Toxoplasma gondii Alpha-carbonic anhydrase domain-containing protein (TGGT1_297070) [A0A125YMC5]

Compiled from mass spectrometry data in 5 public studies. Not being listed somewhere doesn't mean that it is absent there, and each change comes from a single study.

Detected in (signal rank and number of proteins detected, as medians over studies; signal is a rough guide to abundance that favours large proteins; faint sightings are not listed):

• tachyzoites: #330 of 4400 (3 studies, 300 to 350)
• cultured cells: #330 of 2600 (1 study)

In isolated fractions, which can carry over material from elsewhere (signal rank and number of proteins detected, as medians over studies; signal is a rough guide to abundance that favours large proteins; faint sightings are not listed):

• tachyzoites, cytoskeleton: #160 of 980 (1 study)